Title: A0A3Q2HAH3, Peptidoglycan recognition protein 2, Equus caballus

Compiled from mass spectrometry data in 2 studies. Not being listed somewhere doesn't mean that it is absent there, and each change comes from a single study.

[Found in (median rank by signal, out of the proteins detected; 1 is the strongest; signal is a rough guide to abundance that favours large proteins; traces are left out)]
* superficial digital flexor tendon; #2400 of 4600 (1 study)
* deep digital flexor tendon; #2500 of 3900 (1 study)

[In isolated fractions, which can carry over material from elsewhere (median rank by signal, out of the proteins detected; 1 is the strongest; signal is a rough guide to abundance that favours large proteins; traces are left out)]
* blood plasma, depleted of abundant proteins; #250 of 930 (1 study)

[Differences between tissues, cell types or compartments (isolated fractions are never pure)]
* deep digital flexor tendon vs common digital extensor tendon, in Equus caballus: 1.8x higher (n=19)